Gallus gallus ANK_REP_REGION domain-containing protein (GIT1) [A0A1D5P926]

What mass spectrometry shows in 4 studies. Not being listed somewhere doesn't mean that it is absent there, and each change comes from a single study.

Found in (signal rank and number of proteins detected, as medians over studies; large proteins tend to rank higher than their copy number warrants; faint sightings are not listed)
  brain | rank 1300 of 6300 (1 study)
  midbrain | rank 1700 of 5800 (1 study)
  chondrogenic micromass culture | rank 3000 of 5900 (1 study)

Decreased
  day 15 vs day 1 of chondrogenic culture [chondrogenic micromass cultures from chicken embryonic limb bud chondroprogenitor cells]: 4.4× (n=3)
  day 6 vs day 1 of chondrogenic culture [chondrogenic micromass cultures from chicken embryonic limb bud chondroprogenitor cells]: 1.7× (n=3)

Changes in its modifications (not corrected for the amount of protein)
  S326 phosphorylation (A0A1D5P926): diapause (cold storage at 16 °C for about a week) vs fresh [chicken embryos (blastoderm)]: 1.4× higher (n=3)